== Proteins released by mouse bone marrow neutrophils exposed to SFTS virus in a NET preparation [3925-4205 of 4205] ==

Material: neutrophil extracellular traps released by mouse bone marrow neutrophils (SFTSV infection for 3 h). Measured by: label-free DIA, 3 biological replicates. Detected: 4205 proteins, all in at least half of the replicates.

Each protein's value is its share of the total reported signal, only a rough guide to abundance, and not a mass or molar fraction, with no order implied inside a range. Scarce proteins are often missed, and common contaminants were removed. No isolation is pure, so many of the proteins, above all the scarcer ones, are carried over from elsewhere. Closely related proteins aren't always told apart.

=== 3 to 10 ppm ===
Abca13 [Q5SSE9]
Adam17 [Q9Z0F8]
Aldh18a1 [Q9Z110]
Antxr2 [Q6DFX2]
Ap5m1 [Q8BJ63]
Arf2 [Q8BSL7]
Arhgef4 [E9PYK8]
Bag5 [Q8CI32]
Baz1a [O88379]
Brms1 [Q99N20]
Brpf1 [B2RRD7]
Cactin [Q9CS00]
Camk1 [Q91YS8]
Capn7 [Q9R1S8]
Cavin2 [Q63918]
Ccnt1 [Q9QWV9]
Cdan1 [Q8CC12]
Cdc123 [Q8CII2]
Cdk19 [Q8BWD8]
Cfap418 [Q3UJP5]
Chd1 [P40201]
Chuk [Q60680]
Cmah [Q61419]
Cog2 [Q921L5]
Cyc1 [Q9D0M3]
Dennd4c [A6H8H2]
Dhrs4 [Q99LB2]
Dicer1 [Q8R418]
Dis3l [Q8C0S1]
Dnase2 [P56542]
Emc1 [Q8C7X2]
Epha2 [Q03145]
Ergic1 [Q9DC16]
Fbh1 [Q8K2I9]
Fbxl8 [Q8CIG9]
Fbxo38 [Q8BMI0]
Fbxo6 [Q9QZN4]
Fuom [Q8R2K1]
Galnt1 [O08912]
Gbp9 [Q8BTS3]
Gfod1 [Q3UHD2]
Golt1b [Q9CR60]
Gpld1 [O70362]
Gtf3c3 [Q3TMP1]
H2-Q10 [P01898]
Hace1 [Q3U0D9]
Hcfc2 [Q9D968]
Hibadh [Q99L13]
Homer3 [Q99JP6]
Hps3 [Q91VB4]
Hspbap1 [Q8BK58]
Idua [P48441]
Inip [Q3TXT3]
Ints12 [Q9D168]
Ints14 [Q8R3P6]
Ints4 [Q8CIM8]
Ipo11 [Q8K2V6]
Jmjd6 [Q9ERI5]
Kmt2d [Q6PDK2]
Krit1 [Q6S5J6]
Lbh [Q9CX60]
Ldlrap1 [Q8C142]
Lman2l [P59481]
Lmtk2 [Q3TYD6]
Mad1l1 [Q9WTX8]
Man1c1 [Q6NXK9]
Mau2 [Q9D2X5]
Maz [P56671]
Mcfd2 [Q8K5B2]
Med1 [Q925J9]
Med24 [Q99K74]
Med6 [Q921D4]
Med8 [Q9D7W5]
Mettl13 [Q91YR5]
Mettl16 [Q9CQG2]
Mib1 [Q80SY4]
Mlst8 [Q9DCJ1]
Mpc2 [Q9D023]
Msh4 [Q99MT2]
Mthfsl [L7N466]
Myo1c [Q9WTI7]
Nadk2 [Q8C5H8]
Ncoa3 [O09000]
Ndufa13 [Q9ERS2]
Ndufv2 [Q9D6J6]
Nfatc3 [P97305]
Nfkbie [O54910]
Nhej1 [Q3KNJ2]
Nsmce3 [Q9CPR8]
Nsmce4a [G3XA30]
Ntan1 [Q64311]
Nudt14 [Q9D142]
Nup133 [Q8R0G9]
Nup160 [Q9Z0W3]
Ogfrl1 [Q8VE52]
Osbpl8 [B9EJ86]
P2rx4 [Q9JJX6]
Pabir1 [Q9DB52]
Paxx [Q8K0Y7]
Pcca [Q91ZA3]
Phf20l1 [Q8CCJ9]
Phf6 [Q9D4J7]
Phykpl [Q8R1K4]
Pi4k2a [Q2TBE6]
Pim1 [P06803]
Pld1 [Q9Z280]
Prdm2 [A2A7B5]
Prkag2 [Q91WG5]
Ptges2 [Q8BWM0]
Pum1 [Q80U78]
Q8C5K5, Uncharacterized protein CXorf38 homolog
R3hcc1l [Q8BJM3]
Rab24 [P35290]
Rab9a [Q9R0M6]
Rala [P63321]
Ralbp1 [Q62172]
Rapgef6 [A0A5F8MPT3]
Rbmx2 [Q8R0F5]
Relch [Q148V7]
Rogdi [Q3TDK6]
Rpp30 [O88796]
Rsbn1l [D3Z0K6]
S100a10 [P08207]
Scyl3 [Q9DBQ7]
Sec62 [Q8BU14]
Sesn2 [P58043]
Setd2 [E9Q5F9]
Sike1 [Q9CPR7]
Slfn5 [Q8CBA2]
Snx4 [Q91YJ2]
Sp3 [O70494]
Spta1 [P08032]
Stambp [Q9CQ26]
Steep1 [Q8VDP2]
Suv39h1 [O54864]
Taf4 [A0A2I3BPN6]
Tfeb [Q9R210]
Tm9sf4 [Q8BH24]
Tnnc2 [P20801]
Tor1aip1 [Q921T2]
Traf3ip3 [Q8C0G2]
Trim11 [Q99PQ2]
Trim56 [Q80VI1]
Trip11 [E9Q512]
Trip4 [Q9QXN3]
Tsc1 [Q9EP53]
Ubap2 [Q91VX2]
Ubl7 [Q91W67]
Upf3b [Q3ULL6]
Usp22 [Q5DU02]
Vcf1 [A2A6P4]
Vps54 [Q5SPW0]
Wdr13 [Q91V09]
Wdr18 [Q4VBE8]
Wdr76 [A6PWY4]
Whr1 [Q9JHN8]
Ybx3 [Q9JKB3]
Ythdc1 [E9Q5K9]
Zfand1 [Q8BFR6]
Zfp729a [Q4QQP3]
Zftraf1 [P0DW87]
Zfyve1 [Q810J8]
Zmynd8 [A2A482]
Znf511 [Q6P0X2]
Znf740 [Q6NZQ6]

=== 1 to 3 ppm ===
9930111J21Rik1 [A6PWD6]
Acad10 [Q8K370]
Acad8 [Q9D7B6]
Accs [A2AIG8]
Adar [Q99MU3]
Aftph [Q80WT5]
Aldh6a1 [Q9EQ20]
Ap4b1 [Q9WV76]
Ascc2 [Q91WR3]
Ascc3 [E9PZJ8]
Atp6v0a2 [P15920]
Baiap2 [Q8BKX1]
Bmp2k [Q91Z96]
Cald1 [E9QA16]
Ccnl1 [Q52KE7]
Ccnl2 [Q9JJA7]
Clec2d [Q91V08]
Clptm1 [Q8VBZ3]
Cnnm3 [Q32NY4]
Commd5 [Q8R395]
Cradd [O88843]
Cryzl2 [Q3UNZ8]
Ctnnd1 [P30999]
Cwc25 [Q9DBF7]
Dym [Q8CHY3]
E2f4 [Q8R0K9]
Emc8 [O70378]
Epn2 [Q8CHU3]
Fam221a [Q8C790]
Fanci [Q8K368]
Fig4 [Q91WF7]
Fra10ac1 [Q8BP78]
Grwd1 [Q810D6]
Heatr3 [Q8BQM4]
Heatr5a [Q5PRF0]
Heca [Q3V1N5]
Herc1 [E9PZP8]
Hycc1 [Q6P9N1]
Kifbp [Q6ZPU9]
Klf3 [Q60980]
Ldah [Q8BVA5]
Lrch3 [Q8BVU0]
Mdn1 [A2ANY6]
Med12 [A2AGH6]
Micall1 [Q8BGT6]
Mplkip [Q9D011]
Mrtfa [Q8K4J6]
Myl6b [Q8CI43]
Ncor2 [Q9WU42]
Ndrg3 [Q9QYF9]
Nin [Q61043]
Nlrp12 [E9Q5R7]
Nqo1 [Q64669]
Nsl1 [E9QME3]
Nubp1 [Q9R060]
Nudt18 [Q3U2V3]
Nup188 [Q6ZQH8]
Pacs2 [Q3V3Q7]
Parp14 [Q2EMV9]
Pask [Q8CEE6]
Pfdn4 [E9Q6U4]
Pi4kb [Q8BKC8]
Plscr3 [Q9JIZ9]
Pnisr [A2AJT4]
Pomp [Q9CQT5]
Pou2f1/Pou2f3/Pou2f2 [P25425]
Prpf18 [Q8BM39]
Rapgef1 [A0A5F8MPI9]
Rasa1 [E9PYG6]
Ret [P35546]
Riox1 [Q9JJF3]
Rnf214 [Q8BFU3]
Rxrb [P28704]
Scarb2 [O35114]
Scfd2 [Q8BTY8]
Sgpl1 [Q8R0X7]
Slmap [Q3URD3]
Smarcal1 [Q8BJL0]
Snx10 [Q9CWT3]
Soat1 [Q61263]
Stx16 [Q8BVI5]
Terf2 [O35144]
Timeless [Q9R1X4]
Tmed3 [Q78IS1]
Tnrc6b [Q8BKI2]
Tns1 [E9Q0S6]
Tpmt [O55060]
Ttc9c [Q810A3]
Txlng [Q8BHN1]
Tyrobp [O54885]
Ube3c [Q80U95]
Ubr3 [Q5U430]
Ulk3 [Q3U3Q1]
Uros [P51163]
Usb1 [Q91W78]
Usp38 [Q8BW70]
Vps8 [Q0P5W1]
Zfand3 [Q497H0]
Zfp384 [A0AA74KTG5]
Zfp638 [A0A0N4SV80]
Zfx [P17012]
Zfyve26 [Q5DU37]
Znf592 [Q8BHZ4]

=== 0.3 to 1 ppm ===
Abca7 [Q91V24]
Banp [Q8VBU8]
Hectd4 [E9Q2E4]
Hira [Q61666]
Hmg20a [Q9DC33]
Inpp5k [Q8C5L6]
Kmt5c [Q6Q783]
Mms22l [B1AUR6]
Pccb [Q99MN9]
Rmdn1 [Q9DCV4]
Stk16 [O88697]
Taf8 [Q9EQH4]
Tnfrsf26 [P83626]